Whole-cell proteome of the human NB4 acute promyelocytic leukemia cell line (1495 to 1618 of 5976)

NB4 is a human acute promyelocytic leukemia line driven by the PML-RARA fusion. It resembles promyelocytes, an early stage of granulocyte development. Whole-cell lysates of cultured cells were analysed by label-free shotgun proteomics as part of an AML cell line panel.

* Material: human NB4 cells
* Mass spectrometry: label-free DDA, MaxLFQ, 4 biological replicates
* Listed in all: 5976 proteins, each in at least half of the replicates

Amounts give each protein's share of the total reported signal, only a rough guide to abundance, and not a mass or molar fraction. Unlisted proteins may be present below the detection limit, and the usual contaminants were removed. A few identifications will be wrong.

{"gene": "RAE1", "protein_name": "mRNA export factor RAE1", "share (ppm)": 99, "detected_in": "4/4"}
{"gene": "CCDC124", "protein_name": "Coiled-coil domain-containing protein 124", "share (ppm)": 99, "detected_in": "4/4"}
{"gene": "RRP9", "protein_name": "U3 small nucleolar RNA-interacting protein 2", "share (ppm)": 99, "detected_in": "4/4"}
{"gene": "PRRC2A", "protein_name": "Protein PRRC2A", "share (ppm)": 99, "detected_in": "4/4"}
{"gene": "SUGP2", "protein_name": "SURP and G-patch domain-containing protein 2", "share (ppm)": 98, "detected_in": "4/4"}
{"gene": "AP3B1", "protein_name": "AP-3 complex subunit beta-1", "share (ppm)": 98, "detected_in": "4/4"}
{"gene": "SKIC8", "protein_name": "Superkiller complex protein 8", "share (ppm)": 98, "detected_in": "4/4"}
{"gene": "STAB1", "protein_name": "Stabilin-1", "share (ppm)": 98, "detected_in": "4/4"}
{"gene": "PPP6R1", "protein_name": "Serine/threonine-protein phosphatase 6 regulatory subunit 1", "share (ppm)": 98, "detected_in": "4/4"}
{"gene": "FAM136A", "protein_name": "Protein FAM136A", "share (ppm)": 98, "detected_in": "4/4"}
{"gene": "DECR1", "protein_name": "2,4-dienoyl-CoA reductase [(3E)-enoyl-CoA-producing], mitochondrial", "share (ppm)": 98, "detected_in": "4/4"}
{"gene": "PGRMC1", "protein_name": "Membrane-associated progesterone receptor component 1", "share (ppm)": 97, "detected_in": "4/4"}
{"gene": "NELFA", "protein_name": "Negative elongation factor A", "share (ppm)": 97, "detected_in": "4/4"}
{"gene": "CCDC47", "protein_name": "PAT complex subunit CCDC47", "share (ppm)": 97, "detected_in": "4/4"}
{"gene": "ARMC6", "protein_name": "Armadillo repeat-containing protein 6", "share (ppm)": 97, "detected_in": "4/4"}
{"gene": "PRKAR1A", "protein_name": "cAMP-dependent protein kinase type I-alpha regulatory subunit", "share (ppm)": 97, "detected_in": "4/4"}
{"gene": "SGTA", "protein_name": "Small glutamine-rich tetratricopeptide repeat-containing protein alpha", "share (ppm)": 97, "detected_in": "4/4"}
{"gene": "CPSF2", "protein_name": "Cleavage and polyadenylation specificity factor subunit 2", "share (ppm)": 97, "detected_in": "4/4"}
{"gene": "DHCR24", "protein_name": "Delta(24)-sterol reductase", "share (ppm)": 97, "detected_in": "4/4"}
{"gene": "CD59", "protein_name": "CD59 glycoprotein", "share (ppm)": 97, "detected_in": "4/4"}
{"gene": "BCAT1", "protein_name": "Branched-chain-amino-acid aminotransferase, cytosolic", "share (ppm)": 97, "detected_in": "4/4"}
{"gene": "FTSJ3", "protein_name": "pre-rRNA 2'-O-ribose RNA methyltransferase FTSJ3", "share (ppm)": 97, "detected_in": "4/4"}
{"gene": "UQCRH", "protein_name": "Cytochrome b-c1 complex subunit 6, mitochondrial", "share (ppm)": 97, "detected_in": "4/4"}
{"gene": "SEC22B", "protein_name": "Vesicle-trafficking protein SEC22b", "share (ppm)": 97, "detected_in": "4/4"}
{"gene": "BTK", "protein_name": "Tyrosine-protein kinase BTK", "share (ppm)": 97, "detected_in": "4/4"}
{"gene": "DHX16", "protein_name": "Pre-mRNA-splicing factor ATP-dependent RNA helicase DHX16", "share (ppm)": 97, "detected_in": "4/4"}
{"gene": "PICALM", "protein_name": "Phosphatidylinositol-binding clathrin assembly protein", "share (ppm)": 96, "detected_in": "4/4"}
{"gene": "AP3D1", "protein_name": "AP-3 complex subunit delta-1", "share (ppm)": 96, "detected_in": "4/4"}
{"gene": "TSNAX", "protein_name": "Translin-associated protein X", "share (ppm)": 96, "detected_in": "4/4"}
{"gene": "BCAS2", "protein_name": "Pre-mRNA-splicing factor SPF27", "share (ppm)": 96, "detected_in": "4/4"}
{"gene": "CTNNBL1", "protein_name": "Beta-catenin-like protein 1", "share (ppm)": 96, "detected_in": "4/4"}
{"gene": "TM9SF2", "protein_name": "Transmembrane 9 superfamily member 2", "share (ppm)": 96, "detected_in": "4/4"}
{"gene": "DNAJC2", "protein_name": "DnaJ homolog subfamily C member 2", "share (ppm)": 96, "detected_in": "4/4"}
{"gene": "FTH1", "protein_name": "Ferritin heavy chain", "share (ppm)": 96, "detected_in": "4/4"}
{"gene": "FAM162A", "protein_name": "Protein FAM162A", "share (ppm)": 96, "detected_in": "4/4"}
{"gene": "FNBP1", "protein_name": "Formin-binding protein 1", "share (ppm)": 96, "detected_in": "4/4"}
{"gene": "THYN1", "protein_name": "Thymocyte nuclear protein 1", "share (ppm)": 96, "detected_in": "4/4"}
{"gene": "MAGOHB/MAGOH", "protein_name": "Protein mago nashi homolog 2", "share (ppm)": 96, "detected_in": "4/4"}
{"gene": "PYCR2", "protein_name": "Pyrroline-5-carboxylate reductase 2", "share (ppm)": 96, "detected_in": "4/4"}
{"gene": "IKBIP", "protein_name": "Inhibitor of nuclear factor kappa-B kinase-interacting protein", "share (ppm)": 96, "detected_in": "4/4"}
{"gene": "ADRM1", "protein_name": "Proteasomal ubiquitin receptor ADRM1", "share (ppm)": 96, "detected_in": "4/4"}
{"gene": "RRM1", "protein_name": "Ribonucleoside-diphosphate reductase large subunit", "share (ppm)": 96, "detected_in": "4/4"}
{"gene": "NOB1", "protein_name": "RNA-binding protein NOB1", "share (ppm)": 96, "detected_in": "4/4"}
{"gene": "WDR36", "protein_name": "WD repeat-containing protein 36", "share (ppm)": 96, "detected_in": "4/4"}
{"gene": "TBL2", "protein_name": "Transducin beta-like protein 2", "share (ppm)": 95, "detected_in": "4/4"}
{"gene": "ASCC3", "protein_name": "Activating signal cointegrator 1 complex subunit 3", "share (ppm)": 95, "detected_in": "4/4"}
{"gene": "NOC2L", "protein_name": "Nucleolar complex protein 2 homolog", "share (ppm)": 95, "detected_in": "4/4"}
{"gene": "NUCKS1", "protein_name": "Nuclear ubiquitous casein and cyclin-dependent kinase substrate 1", "share (ppm)": 95, "detected_in": "4/4"}
{"gene": "MEMO1", "protein_name": "Protein MEMO1", "share (ppm)": 95, "detected_in": "4/4"}
{"gene": "CEP170", "protein_name": "Centrosomal protein of 170 kDa", "share (ppm)": 95, "detected_in": "4/4"}
{"gene": "TMED4", "protein_name": "Transmembrane emp24 domain-containing protein 4", "share (ppm)": 95, "detected_in": "4/4"}
{"gene": "TESC", "protein_name": "Calcineurin B homologous protein 3", "share (ppm)": 95, "detected_in": "4/4"}
{"gene": "USP24", "protein_name": "Ubiquitin carboxyl-terminal hydrolase 24", "share (ppm)": 95, "detected_in": "4/4"}
{"gene": "PTPN1", "protein_name": "Tyrosine-protein phosphatase non-receptor type 1", "share (ppm)": 95, "detected_in": "4/4"}
{"gene": "RPS6KA3", "protein_name": "Ribosomal protein S6 kinase alpha-3", "share (ppm)": 95, "detected_in": "4/4"}
{"gene": "DNPEP", "protein_name": "Aspartyl aminopeptidase", "share (ppm)": 95, "detected_in": "4/4"}
{"gene": "SUN2", "protein_name": "SUN domain-containing protein 2", "share (ppm)": 95, "detected_in": "4/4"}
{"gene": "PSMB6", "protein_name": "Proteasome subunit beta type-6", "share (ppm)": 95, "detected_in": "4/4"}
{"gene": "SARS2", "protein_name": "Serine--tRNA ligase, mitochondrial", "share (ppm)": 94, "detected_in": "4/4"}
{"gene": "RPA3", "protein_name": "Replication protein A 14 kDa subunit", "share (ppm)": 94, "detected_in": "4/4"}
{"gene": "NDUFA5", "protein_name": "NADH dehydrogenase [ubiquinone] 1 alpha subcomplex subunit 5", "share (ppm)": 94, "detected_in": "4/4"}
{"gene": "UTP14A", "protein_name": "U3 small nucleolar RNA-associated protein 14 homolog A", "share (ppm)": 94, "detected_in": "4/4"}
{"gene": "DDX54", "protein_name": "ATP-dependent RNA helicase DDX54", "share (ppm)": 94, "detected_in": "4/4"}
{"gene": "ABHD10", "protein_name": "Palmitoyl-protein thioesterase ABHD10, mitochondrial", "share (ppm)": 94, "detected_in": "4/4"}
{"gene": "UNC13D", "protein_name": "Protein unc-13 homolog D", "share (ppm)": 94, "detected_in": "4/4"}
{"gene": "SMARCE1", "protein_name": "SWI/SNF-related matrix-associated actin-dependent regulator of chromatin subfamily E member 1", "share (ppm)": 94, "detected_in": "4/4"}
{"gene": "RAD21", "protein_name": "Double-strand-break repair protein rad21 homolog", "share (ppm)": 94, "detected_in": "4/4"}
{"gene": "S100A6", "protein_name": "Protein S100-A6", "share (ppm)": 94, "detected_in": "4/4"}
{"gene": "MCMBP", "protein_name": "Mini-chromosome maintenance complex-binding protein", "share (ppm)": 94, "detected_in": "4/4"}
{"gene": "MRPL37", "protein_name": "Large ribosomal subunit protein mL37", "share (ppm)": 94, "detected_in": "4/4"}
{"gene": "ABCB10", "protein_name": "ATP-binding cassette sub-family B member 10, mitochondrial", "share (ppm)": 93, "detected_in": "4/4"}
{"gene": "PPAN", "protein_name": "Suppressor of SWI4 1 homolog", "share (ppm)": 93, "detected_in": "4/4"}
{"gene": "ROCK1", "protein_name": "Rho-associated protein kinase 1", "share (ppm)": 93, "detected_in": "4/4"}
{"gene": "ABLIM1", "protein_name": "Actin-binding LIM protein 1", "share (ppm)": 93, "detected_in": "3/4"}
{"gene": "CHMP1A", "protein_name": "Charged multivesicular body protein 1a", "share (ppm)": 93, "detected_in": "4/4"}
{"gene": "DIAPH2", "protein_name": "Protein diaphanous homolog 2", "share (ppm)": 93, "detected_in": "4/4"}
{"gene": "SETX", "protein_name": "Probable helicase senataxin", "share (ppm)": 93, "detected_in": "4/4"}
{"gene": "ATP5F1D", "protein_name": "ATP synthase F(1) complex subunit delta, mitochondrial", "share (ppm)": 93, "detected_in": "4/4"}
{"gene": "CPSF1", "protein_name": "Cleavage and polyadenylation specificity factor subunit 1", "share (ppm)": 93, "detected_in": "4/4"}
{"gene": "CDC73", "protein_name": "Parafibromin", "share (ppm)": 93, "detected_in": "4/4"}
{"gene": "CD99", "protein_name": "CD99 antigen", "share (ppm)": 93, "detected_in": "4/4"}
{"gene": "KRR1", "protein_name": "KRR1 small subunit processome component homolog", "share (ppm)": 93, "detected_in": "4/4"}
{"gene": "DHX38", "protein_name": "Pre-mRNA-splicing factor ATP-dependent RNA helicase PRP16", "share (ppm)": 92, "detected_in": "4/4"}
{"gene": "CRKL", "protein_name": "Crk-like protein", "share (ppm)": 92, "detected_in": "4/4"}
{"gene": "RAB2A", "protein_name": "Ras-related protein Rab-2A", "share (ppm)": 92, "detected_in": "4/4"}
{"gene": "YKT6", "protein_name": "Synaptobrevin homolog YKT6", "share (ppm)": 92, "detected_in": "4/4"}
{"gene": "PML", "protein_name": "Protein PML", "share (ppm)": 92, "detected_in": "4/4"}
{"gene": "ICAM1", "protein_name": "Intercellular adhesion molecule 1", "share (ppm)": 92, "detected_in": "4/4"}
{"gene": "HSPA4L", "protein_name": "Heat shock 70 kDa protein 4L", "share (ppm)": 92, "detected_in": "4/4"}
{"gene": "XPO7", "protein_name": "Exportin-7", "share (ppm)": 92, "detected_in": "4/4"}
{"gene": "HYPK", "protein_name": "Huntingtin-interacting protein K", "share (ppm)": 92, "detected_in": "4/4"}
{"gene": "AP2M1", "protein_name": "AP-2 complex subunit mu", "share (ppm)": 92, "detected_in": "4/4"}
{"gene": "ALCAM", "protein_name": "CD166 antigen", "share (ppm)": 91, "detected_in": "4/4"}
{"gene": "RNF40", "protein_name": "E3 ubiquitin-protein ligase BRE1B", "share (ppm)": 91, "detected_in": "4/4"}
{"gene": "RALA", "protein_name": "Ras-related protein Ral-A", "share (ppm)": 91, "detected_in": "4/4"}
{"gene": "TMED2", "protein_name": "Transmembrane emp24 domain-containing protein 2", "share (ppm)": 91, "detected_in": "4/4"}
{"gene": "NCKAP1L", "protein_name": "Nck-associated protein 1-like", "share (ppm)": 91, "detected_in": "4/4"}
{"gene": "SEC16A", "protein_name": "Protein transport protein Sec16A", "share (ppm)": 90, "detected_in": "4/4"}
{"gene": "SCYL1", "protein_name": "N-terminal kinase-like protein", "share (ppm)": 90, "detected_in": "4/4"}
{"gene": "TIMM50", "protein_name": "Mitochondrial import inner membrane translocase subunit TIM50", "share (ppm)": 90, "detected_in": "4/4"}
{"gene": "MORF4L1", "protein_name": "Mortality factor 4-like protein 1", "share (ppm)": 90, "detected_in": "4/4"}
{"gene": "EBP", "protein_name": "3-beta-hydroxysteroid-Delta(8),Delta(7)-isomerase", "share (ppm)": 90, "detected_in": "4/4"}
{"gene": "SPN", "protein_name": "Leukosialin", "share (ppm)": 90, "detected_in": "4/4"}
{"gene": "MTX2", "protein_name": "Metaxin-2", "share (ppm)": 90, "detected_in": "4/4"}
{"gene": "SNX5", "protein_name": "Sorting nexin-5", "share (ppm)": 90, "detected_in": "4/4"}
{"gene": "NOC3L", "protein_name": "Nucleolar complex protein 3 homolog", "share (ppm)": 90, "detected_in": "4/4"}
{"gene": "RRS1", "protein_name": "Ribosome biogenesis regulatory protein homolog", "share (ppm)": 90, "detected_in": "4/4"}
{"gene": "PDCL3", "protein_name": "Phosducin-like protein 3", "share (ppm)": 89, "detected_in": "4/4"}
{"gene": "ATP6V1C1", "protein_name": "V-type proton ATPase subunit C 1", "share (ppm)": 89, "detected_in": "4/4"}
{"gene": "YTHDF2", "protein_name": "YTH domain-containing family protein 2", "share (ppm)": 89, "detected_in": "4/4"}
{"gene": "PWP2", "protein_name": "Periodic tryptophan protein 2 homolog", "share (ppm)": 89, "detected_in": "4/4"}
{"gene": "LPCAT2", "protein_name": "Lysophosphatidylcholine acyltransferase 2", "share (ppm)": 89, "detected_in": "4/4"}
{"gene": "PPP1R7", "protein_name": "Protein phosphatase 1 regulatory subunit 7", "share (ppm)": 89, "detected_in": "4/4"}
{"gene": "NAA50", "protein_name": "N-alpha-acetyltransferase 50", "share (ppm)": 89, "detected_in": "4/4"}
{"gene": "TFG", "protein_name": "Protein TFG", "share (ppm)": 89, "detected_in": "4/4"}
{"gene": "AKR1A1", "protein_name": "Aldo-keto reductase family 1 member A1", "share (ppm)": 89, "detected_in": "4/4"}
{"gene": "UFL1", "protein_name": "E3 UFM1-protein ligase 1", "share (ppm)": 89, "detected_in": "4/4"}
{"gene": "ARID1A", "protein_name": "AT-rich interactive domain-containing protein 1A", "share (ppm)": 89, "detected_in": "4/4"}
{"gene": "GPX1", "protein_name": "Glutathione peroxidase 1", "share (ppm)": 89, "detected_in": "4/4"}
{"gene": "NDUFA9", "protein_name": "NADH dehydrogenase [ubiquinone] 1 alpha subcomplex subunit 9, mitochondrial", "share (ppm)": 89, "detected_in": "4/4"}
{"gene": "SPAG9", "protein_name": "C-Jun-amino-terminal kinase-interacting protein 4", "share (ppm)": 88, "detected_in": "4/4"}
{"gene": "DIDO1", "protein_name": "Death-inducer obliterator 1", "share (ppm)": 88, "detected_in": "4/4"}
{"gene": "KIFC1", "protein_name": "Kinesin-like protein KIFC1", "share (ppm)": 88, "detected_in": "4/4"}
{"gene": "ARPC5L", "protein_name": "Actin-related protein 2/3 complex subunit 5-like protein", "share (ppm)": 88, "detected_in": "4/4"}